## xseA – Exodeoxyribonuclease 7 large subunit, Bacillus subtilis

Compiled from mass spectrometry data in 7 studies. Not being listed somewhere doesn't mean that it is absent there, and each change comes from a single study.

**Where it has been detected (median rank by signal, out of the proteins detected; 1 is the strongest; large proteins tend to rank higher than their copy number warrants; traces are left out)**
cultured cells	#920 of 1700 (5 studies, 850 to 1100)
pellicle biofilm	#1100 of 2500 (1 study)
spores	#1100 of 1800 (1 study)

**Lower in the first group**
Bacillus subtilis PY79 wild-type cells | 3% ethanol (60 min) vs untreated | 1.8-fold (n=3)
Bacillus subtilis PY79 cells with clean deletion of rsbRA-rsbS and all other stressosome components | 3% ethanol (60 min) vs untreated, in stressosome deletion strain | 1.6-fold (n=3)